# Peroxidase (LOC100282124) in Zea mays [B6T3V1]

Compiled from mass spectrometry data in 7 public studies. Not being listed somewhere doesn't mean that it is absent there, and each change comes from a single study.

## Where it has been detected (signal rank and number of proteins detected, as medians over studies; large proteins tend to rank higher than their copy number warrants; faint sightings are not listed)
• root (Zea mays with Herbaspirillum seropedicae)  no. 350 of 1000 (1 study)
• root  no. 360 of 1000 (5 studies, 84 to 2400)
• leaf  no. 630 of 1500 (1 study)

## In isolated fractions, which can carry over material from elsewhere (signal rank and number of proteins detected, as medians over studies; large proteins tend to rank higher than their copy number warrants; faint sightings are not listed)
• root, soluble fraction  no. 340 of 1100 (1 study)

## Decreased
• PEG osmotic stress vs control in tolerant line — leaves of popcorn maize seedlings of the osmotic-tolerant inbred line 1824-2 — 2.3× (n=3)